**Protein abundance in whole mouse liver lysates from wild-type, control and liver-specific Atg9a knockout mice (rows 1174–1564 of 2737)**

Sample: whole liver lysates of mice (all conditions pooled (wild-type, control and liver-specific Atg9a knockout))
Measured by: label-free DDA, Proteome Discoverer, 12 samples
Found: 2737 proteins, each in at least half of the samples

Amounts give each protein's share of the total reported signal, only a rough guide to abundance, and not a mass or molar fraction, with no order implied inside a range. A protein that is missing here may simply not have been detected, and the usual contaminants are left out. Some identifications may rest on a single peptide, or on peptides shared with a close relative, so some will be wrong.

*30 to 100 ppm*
Acp6, Lysophosphatidic acid phosphatase type 6
Arhgap1, Rho GTPase-activating protein 1
Asph, Aspartyl/asparaginyl beta-hydroxylase
Atp6v1h, V-type proton ATPase subunit H
B2m, Beta-2-microglobulin
Ca1, Carbonic anhydrase 1
Cfb, Complement factor B
Cmpk2, UMP-CMP kinase 2, mitochondrial
Cul4b, Cullin-4B
Cyp4a10, Cytochrome P450 4A10
Dhcr7, 7-dehydrocholesterol reductase
Dhrs11, Dehydrogenase/reductase SDR family member 11
Dnaja3, DnaJ homolog subfamily A member 3, mitochondrial
Dnajc7, DnaJ homolog subfamily C member 7
Eif5b, Eukaryotic translation initiation factor 5B
Eml4, Echinoderm microtubule-associated protein-like 4
Erp29, Endoplasmic reticulum resident protein 29
Fabp2, Fatty acid-binding protein, intestinal
FAM120A, Constitutive coactivator of PPAR-gamma-like protein 1
Fam162a, Protein FAM162A
Fkbp8, Peptidyl-prolyl cis-trans isomerase FKBP8
Flad1, FAD synthase
Gale, UDP-glucose 4-epimerase
Gch1, GTP cyclohydrolase 1
Gfm2, Ribosome-releasing factor 2, mitochondrial
Gfus, GDP-L-fucose synthase
Gmppa, Mannose-1-phosphate guanylyltransferase regulatory subunit alpha
Gys2, Glycogen [starch] synthase, liver
Hmgn5, High mobility group nucleosome-binding domain-containing protein 5
Hnmt, Histamine N-methyltransferase
Hspa1a, Heat shock 70 kDa protein 1A
Idi1, Isopentenyl-diphosphate Delta-isomerase 1
Ighg1, Ig gamma-1 chain C region, membrane-bound form
Ipo5, Importin-5
Iyd, Iodotyrosine deiodinase 1
Khsrp, Far upstream element-binding protein 2
Kmt2a, Histone-lysine N-methyltransferase 2A
Lpcat3, Lysophospholipid acyltransferase 5
Map2k2, Dual specificity mitogen-activated protein kinase kinase 2
Mgll, Monoglyceride lipase
Mms19, MMS19 nucleotide excision repair protein homolog
Mogs, Mannosyl-oligosaccharide glucosidase
Nags, N-acetylglutamate synthase, mitochondrial
Ndufb8, NADH dehydrogenase [ubiquinone] 1 beta subcomplex subunit 8, mitochondrial
Ndufs5, NADH dehydrogenase [ubiquinone] iron-sulfur protein 5
Nfs1, Cysteine desulfurase
Npepl1, Probable aminopeptidase NPEPL1
Nudt19, Acyl-coenzyme A diphosphatase NUDT19
Ociad1, OCIA domain-containing protein 1
Pfkl, ATP-dependent 6-phosphofructokinase, liver type
Phyhd1, Phytanoyl-CoA dioxygenase domain-containing protein 1
Pitpnb, Phosphatidylinositol transfer protein beta isoform
Plin2, Perilipin-2
Pmpcb, Mitochondrial-processing peptidase subunit beta
Ppp2r5a, Serine/threonine-protein phosphatase 2A 56 kDa regulatory subunit alpha isoform
Rbbp4, Histone-binding protein RBBP4
Rps21, Small ribosomal subunit protein eS21
Rps5, Small ribosomal subunit protein uS7
Sec61b, Protein transport protein Sec61 subunit beta
Sec63, Translocation protein SEC63 homolog
Serbp1, SERPINE1 mRNA-binding protein 1
Serpinb6, Serpin B6
Serpinf2, Alpha-2-antiplasmin
Sfpq, Splicing factor, proline- and glutamine-rich
Sgpl1, Sphingosine-1-phosphate lyase 1
Spta1, Spectrin alpha chain, erythrocytic 1
Sptbn1, Spectrin beta chain, non-erythrocytic 1
Sult1b1, Sulfotransferase 1B1
Timm50, Mitochondrial import inner membrane translocase subunit TIM50
Tuba1c, Tubulin alpha-1C chain
Ube2l3, Ubiquitin-conjugating enzyme E2 L3
Ufl1, E3 UFM1-protein ligase 1
Vac14, Protein VAC14 homolog
Vapb, Vesicle-associated membrane protein-associated protein B
Vat1, Synaptic vesicle membrane protein VAT-1 homolog

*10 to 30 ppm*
Aarsd1, Alanyl-tRNA editing protein Aarsd1
Acbd3, Golgi resident protein GCP60
Acot1, Acyl-coenzyme A thioesterase 1
Acot4, Peroxisomal succinyl-coenzyme A thioesterase
Acot7, Cytosolic acyl coenzyme A thioester hydrolase
Acsf3, Malonate--CoA ligase ACSF3, mitochondrial
Actr1b, Beta-centractin
Adh4, All-trans-retinol dehydrogenase [NAD(+)] ADH4
Adrm1, Proteasomal ubiquitin receptor ADRM1
Adss1, Adenylosuccinate synthetase isozyme 1
Aimp2, Aminoacyl tRNA synthase complex-interacting multifunctional protein 2
Akr1e2, 1,5-anhydro-D-fructose reductase
Ank1, Ankyrin-1
Ankfy1, Rabankyrin-5
Anp32b, Acidic leucine-rich nuclear phosphoprotein 32 family member B
Anpep, Aminopeptidase N
Anxa1, Annexin A1
Ap1m1, AP-1 complex subunit mu-1
Ap2a1, AP-2 complex subunit alpha-1
Ap3b1, AP-3 complex subunit beta-1
Ap3d1, AP-3 complex subunit delta-1
Apex1, DNA repair nuclease/redox regulator APEX1
Apmap, Adipocyte plasma membrane-associated protein
Apoo, MICOS complex subunit Mic26
Aprt, Adenine phosphoribosyltransferase
Arf6, ADP-ribosylation factor 6
Arfgap2, ADP-ribosylation factor GTPase-activating protein 2
Arl1, ADP-ribosylation factor-like protein 1
Arpc3, Actin-related protein 2/3 complex subunit 3
Arpc5, Actin-related protein 2/3 complex subunit 5
Asah1, Acid ceramidase
Atad5, ATPase family AAA domain-containing protein 5
Atp6v1e1, V-type proton ATPase subunit E 1
Bag3, BAG family molecular chaperone regulator 3
Bche, Cholinesterase
Blvra, Biliverdin reductase A
Btd, Biotinidase
Btf3, Transcription factor BTF3
Bub3, Mitotic checkpoint protein BUB3
C5, Complement C5
Cacybp, Calcyclin-binding protein
Capns1, Calpain small subunit 1
Capza1, F-actin-capping protein subunit alpha-1
Ccs, Copper chaperone for superoxide dismutase
Cd1d1, Antigen-presenting glycoprotein CD1d1
Cd36, Platelet glycoprotein 4
Cd47, Leukocyte surface antigen CD47
Cd82, CD82 antigen
Cds2, Phosphatidate cytidylyltransferase 2
Cfl2, Cofilin-2
Cgn, Cingulin
Ckb, Creatine kinase B-type
Cmas, N-acylneuraminate cytidylyltransferase
Cnbp, CCHC-type zinc finger nucleic acid binding protein
Cobll1, Cordon-bleu protein-like 1
Cope, Coatomer subunit epsilon
Cops3, COP9 signalosome complex subunit 3
Cops6, COP9 signalosome complex subunit 6
Copz1, Coatomer subunit zeta-1
Coq7, NADPH-dependent 3-demethoxyubiquinone 3-hydroxylase, mitochondrial
Coro1c, Coronin-1C
Coro7, Coronin-7
Cotl1, Coactosin-like protein
Cox7c, Cytochrome c oxidase subunit 7C, mitochondrial
Cpped1, Serine/threonine-protein phosphatase CPPED1
Creg1, Protein CREG1
Cryl1, Lambda-crystallin homolog
Cryzl2, Quinone oxidoreductase-like protein 2
Csde1, Cold shock domain-containing protein E1
Csnk2a1, Casein kinase II subunit alpha
Ctnnb1, Catenin beta-1
Ctsa, Lysosomal protective protein
Cttn, Src substrate cortactin
Cul2, Cullin-2
Cul3, Cullin-3
Cyfip1, Cytoplasmic FMR1-interacting protein 1
Cyp17a1, Steroid 17-alpha-hydroxylase/17,20 lyase
Cyp2b19, Cytochrome P450 2B19
Cyp3a41a, Cytochrome P450 3A41
Dap3, Small ribosomal subunit protein mS29
Dcaf11, DDB1- and CUL4-associated factor 11
Ddx6, Probable ATP-dependent RNA helicase DDX6
Deptor, DEP domain-containing mTOR-interacting protein
Dera, Deoxyribose-phosphate aldolase
Dhx15, ATP-dependent RNA helicase DHX15
Diaph1, Protein diaphanous homolog 1
Dpp7, Dipeptidyl peptidase 2
Dtx3l, E3 ubiquitin-protein ligase DTX3L
Dusp3, Dual specificity protein phosphatase 3
Dync1li1, Cytoplasmic dynein 1 light intermediate chain 1
Ecpas, Proteasome adapter and scaffold protein ECM29
Eif1ax, Eukaryotic translation initiation factor 1A, X-chromosomal
Eif2a, Eukaryotic translation initiation factor 2A
Eif3g, Eukaryotic translation initiation factor 3 subunit G
Eif4b, Eukaryotic translation initiation factor 4B
Eif4g2, Eukaryotic translation initiation factor 4 gamma 2
Eif4h, Eukaryotic translation initiation factor 4H
Eif6, Eukaryotic translation initiation factor 6
Elavl1, ELAV-like protein 1
Eloc, Elongin-C
Emc1, ER membrane protein complex subunit 1
Enpep, Glutamyl aminopeptidase
Epb41, Protein 4.1
Epn1, Epsin-1
Eps15, Epidermal growth factor receptor substrate 15
Erc1, ELKS/Rab6-interacting/CAST family member 1
Ero1b, ERO1-like protein beta
F2, Prothrombin
Fabp4, Fatty acid-binding protein, adipocyte
Fads1, Acyl-CoA (8-3)-desaturase
Fads2, Acyl-CoA 6-desaturase
Faf2, FAS-associated factor 2
Fahd2a, Oxaloacetate tautomerase Fahd2a, mitochondrial
Fars2, Phenylalanine--tRNA ligase, mitochondrial
Fetub, Fetuin-B
Fis1, Mitochondrial fission 1 protein
Fkbp2, Peptidyl-prolyl cis-trans isomerase FKBP2
G3bp2, Ras GTPase-activating protein-binding protein 2
G6pc1, Glucose-6-phosphatase catalytic subunit 1
G6pdx, Glucose-6-phosphate 1-dehydrogenase X
Get3, ATPase GET3
Gfpt1, Glutamine--fructose-6-phosphate aminotransferase [isomerizing] 1
Gimap4, GTPase IMAP family member 4
Glb1, Beta-galactosidase
Gltpd2, Glycolipid transfer protein domain-containing protein 2
Gnas, Guanine nucleotide-binding protein G(s) subunit alpha isoforms short
Gnpda1, Glucosamine-6-phosphate deaminase 1
Gnpnat1, Glucosamine 6-phosphate N-acetyltransferase
Gsdmd, Gasdermin-D
H2-K1, H-2 class I histocompatibility antigen, K-B alpha chain
H2-Q10, H-2 class I histocompatibility antigen, Q10 alpha chain
Hdhd2, Haloacid dehalogenase-like hydrolase domain-containing protein 2
Hebp1, Heme-binding protein 1
Hmbs, Porphobilinogen deaminase
Hnrnph2, Heterogeneous nuclear ribonucleoprotein H2
Hnrnpm, Heterogeneous nuclear ribonucleoprotein M
Hp, Haptoglobin
Hrg, Histidine-rich glycoprotein
Hsd3b7, 3 beta-hydroxysteroid dehydrogenase type 7
Ifi35, Interferon-induced 35 kDa protein homolog
Ifit1, Antiviral innate immune response effector IFIT1
Ighm, Immunoglobulin heavy constant mu
Ilk, Scaffold protein ILK
Impa1, Inositol monophosphatase 1
Inhca, Inhibitor of carbonic anhydrase
Inpp1, Inositol polyphosphate 1-phosphatase
Ipo9, Importin-9
Iqgap1, Ras GTPase-activating-like protein IQGAP1
Itih4, Inter alpha-trypsin inhibitor, heavy chain 4
Jup, Junction plakoglobin
Lgals3bp, Galectin-3-binding protein
Lgmn, Legumain
Lhpp, Phospholysine phosphohistidine inorganic pyrophosphate phosphatase
Lrrc47, Leucine-rich repeat-containing protein 47
Lum, Lumican
Lyplal1, Lysophospholipase-like protein 1
Manf, Mesencephalic astrocyte-derived neurotrophic factor
Maoa, Amine oxidase [flavin-containing] A
Map2k1, Dual specificity mitogen-activated protein kinase kinase 1
Mapk1, Mitogen-activated protein kinase 1
Mat2a, S-adenosylmethionine synthase isoform type-2
Mat2b, Methionine adenosyltransferase 2 subunit beta
Mavs, Mitochondrial antiviral-signaling protein
Mbl2, Mannose-binding protein C
Mcfd2, Multiple coagulation factor deficiency protein 2 homolog
Metap1, Methionine aminopeptidase 1
Minar2, Major intrinsically disordered NOTCH2-binding receptor 1-like homolog
Mindy1, Ubiquitin carboxyl-terminal hydrolase MINDY-1
Mlec, Malectin
Mocs1, Molybdenum cofactor biosynthesis protein 1
Mov10, Putative helicase MOV-10
Mpdu1, Mannose-P-dolichol utilization defect 1 protein
Mrps22, Small ribosomal subunit protein mS22
Mrps27, Small ribosomal subunit protein mS27
Mrps30, Large ribosomal subunit protein mL65
Mrps35, Small ribosomal subunit protein mS35
Mtif2, Translation initiation factor IF-2, mitochondrial
Mtnd1, NADH-ubiquinone oxidoreductase chain 1
Mtx2, Metaxin-2
Mug2, Murinoglobulin-2
Myg1, MYG1 exonuclease
Nadsyn1, Glutamine-dependent NAD(+) synthetase
Naga, Alpha-N-acetylgalactosaminidase
Nap1l4, Nucleosome assembly protein 1-like 4
Napa, Alpha-soluble NSF attachment protein
Ndufa11, NADH dehydrogenase [ubiquinone] 1 alpha subcomplex subunit 11
Ndufa6, NADH dehydrogenase [ubiquinone] 1 alpha subcomplex subunit 6
Ndufab1, Acyl carrier protein, mitochondrial
Ndufb3, NADH dehydrogenase [ubiquinone] 1 beta subcomplex subunit 3
Ndufb6, NADH dehydrogenase [ubiquinone] 1 beta subcomplex subunit 6
Ndufb7, NADH dehydrogenase [ubiquinone] 1 beta subcomplex subunit 7
Ndufb9, NADH dehydrogenase [ubiquinone] 1 beta subcomplex subunit 9
Ndufc2, NADH dehydrogenase [ubiquinone] 1 subunit C2
Ndufs4, NADH dehydrogenase [ubiquinone] iron-sulfur protein 4, mitochondrial
Nln, Neurolysin, mitochondrial
Nmt1, Glycylpeptide N-tetradecanoyltransferase 1
Nomo1, BOS complex subunit NOMO1
Nono, Non-POU domain-containing octamer-binding protein
Nrdc, Nardilysin
Nsdhl, Sterol-4-alpha-carboxylate 3-dehydrogenase, decarboxylating
Nub1, NEDD8 ultimate buster 1
Osbp, Oxysterol-binding protein 1
Osbpl1a, Oxysterol-binding protein-related protein 1
Pacsin2, Protein kinase C and casein kinase substrate in neurons protein 2
Pacsin3, Protein kinase C and casein kinase II substrate protein 3
Pafah1b1, Platelet-activating factor acetylhydrolase IB subunit beta
Parva, Alpha-parvin
Pcbp2, Poly(rC)-binding protein 2
Pctp, Phosphatidylcholine transfer protein
Pex19, Peroxisomal biogenesis factor 19
Pfas, Phosphoribosylformylglycinamidine synthase
Pfkm, ATP-dependent 6-phosphofructokinase, muscle type
Phf12, PHD finger protein 12
Pir, Pirin
Pitpna, Phosphatidylinositol transfer protein alpha isoform
Pnpt1, Polyribonucleotide nucleotidyltransferase 1, mitochondrial
Pon2, Serum paraoxonase/arylesterase 2
Ppcs, Phosphopantothenate--cysteine ligase
Ppp1ca, Serine/threonine-protein phosphatase PP1-alpha catalytic subunit
Ppp2ca, Serine/threonine-protein phosphatase 2A catalytic subunit alpha isoform
Ppp2r2a, Serine/threonine-protein phosphatase 2A 55 kDa regulatory subunit B alpha isoform
Ppp6r3, Serine/threonine-protein phosphatase 6 regulatory subunit 3
Ppt1, Palmitoyl-protein thioesterase 1
Preb, Guanine nucleotide-exchange factor SEC12
Prkag1, 5'-AMP-activated protein kinase subunit gamma-1
Prkar1a, cAMP-dependent protein kinase type I-alpha regulatory subunit
Psmb10, Proteasome subunit beta type-10
Ptges2, Prostaglandin E synthase 2
Ptpa, Serine/threonine-protein phosphatase 2A activator
Ptpn11, Tyrosine-protein phosphatase non-receptor type 11
Ptpn6, Tyrosine-protein phosphatase non-receptor type 6
Qki, KH domain-containing RNA-binding protein QKI
Rab21, Ras-related protein Rab-21
Rab2a, Ras-related protein Rab-2A
Rab5c, Ras-related protein Rab-5C
Rabggta, Geranylgeranyl transferase type-2 subunit alpha
Rac1, Ras-related C3 botulinum toxin substrate 1
Rangap1, Ran GTPase-activating protein 1
Rer1, Protein RER1
Rnf213, E3 ubiquitin-protein ligase RNF213
Rpl36, Large ribosomal subunit protein eL36
Rps27l, Small ribosomal subunit protein eS27-like
Rps29, Small ribosomal subunit protein uS14
Rtn3, Reticulon-3
Rtn4ip1, NAD(P)H oxidoreductase RTN4IP1, mitochondrial
Ruvbl1, RuvB-like 1
Scpep1, Retinoid-inducible serine carboxypeptidase
Sdhd, Succinate dehydrogenase [ubiquinone] cytochrome b small subunit, mitochondrial
Sec16a, Protein transport protein Sec16A
Sec22b, Vesicle-trafficking protein SEC22b
Sec23ip, SEC23-interacting protein
Selenoo, Protein adenylyltransferase SelO, mitochondrial
Sephs1, Selenide, water dikinase 1
Septin11, Septin-11
Serpinc1, Antithrombin-III
Serpind1, Heparin cofactor 2
Set, Protein SET
Sf3b3, Splicing factor 3B subunit 3
Sfxn2, Sideroflexin-2
Sfxn5, Sideroflexin-5
Sh3bgrl, Adapter Sh3bgrl
Sirt2, NAD-dependent protein deacetylase sirtuin-2
Skp1, S-phase kinase-associated protein 1
Slc25a42, Mitochondrial coenzyme A transporter SLC25A42
Slc35d1, Nucleotide sugar transporter SLC35D1
Slc67a1, Solute carrier family 22 member 18
Smpd2, Sphingomyelin phosphodiesterase 2
Snx3, Sorting nexin-3
Snx5, Sorting nexin-5
Sptb, Spectrin beta chain, erythrocytic
Srp54, Signal recognition particle subunit SRP54
Srprb, Signal recognition particle receptor subunit beta
Srrt, Serrate RNA effector molecule homolog
Srsf2, Serine/arginine-rich splicing factor 2
Ssb, Lupus La protein homolog
Ssr1, Translocon-associated protein subunit alpha
Stat3, Signal transducer and activator of transcription 3
Stat5b, Signal transducer and activator of transcription 5B
Steap4, Metalloreductase STEAP4
Stt3b, Dolichyl-diphosphooligosaccharide--protein glycosyltransferase subunit STT3B
Sugct, Succinyl-CoA:glutarate CoA-transferase
Sumo1, Small ubiquitin-related modifier 1
Tagln2, Transgelin-2
Tank, TRAF family member-associated NF-kappa-B activator
Tardbp, TAR DNA-binding protein 43
Tbcel, Tubulin-specific chaperone cofactor E-like protein
Tfr2, Transferrin receptor protein 2
Thop1, Thimet oligopeptidase
Thrsp, Thyroid hormone-inducible hepatic protein
Tmbim6, Bax inhibitor 1
Tmed2, Transmembrane emp24 domain-containing protein 2
Tmed4, Transmembrane emp24 domain-containing protein 4
Tmem30a, Cell cycle control protein 50A
Tnpo1, Transportin-1
Tomm22, Mitochondrial import receptor subunit TOM22 homolog
Tomm40, Mitochondrial import receptor subunit TOM40 homolog
Tpm3, Tropomyosin alpha-3 chain
Trabd, TraB domain-containing protein
Trim28, Transcription intermediary factor 1-beta
Uap1, UDP-N-acetylhexosamine pyrophosphorylase
Uba5, Ubiquitin-like modifier-activating enzyme 5
Ube2k, Ubiquitin-conjugating enzyme E2 K
Ube4a, Ubiquitin conjugation factor E4 A
Ubqln1, Ubiquilin-1
Ubxn1, UBX domain-containing protein 1
Uchl3, Ubiquitin carboxyl-terminal hydrolase isozyme L3
Uchl5, Ubiquitin carboxyl-terminal hydrolase isozyme L5
Ufc1, Ubiquitin-fold modifier-conjugating enzyme 1
Umps, Uridine 5'-monophosphate synthase
Usp10, Ubiquitin carboxyl-terminal hydrolase 10
Usp47, Ubiquitin carboxyl-terminal hydrolase 47
Vim, Vimentin
Vps13c, Intermembrane lipid transfer protein VPS13C
Vtn, Vitronectin
Wars1, Tryptophan--tRNA ligase, cytoplasmic
Yars2, Tyrosine--tRNA ligase, mitochondrial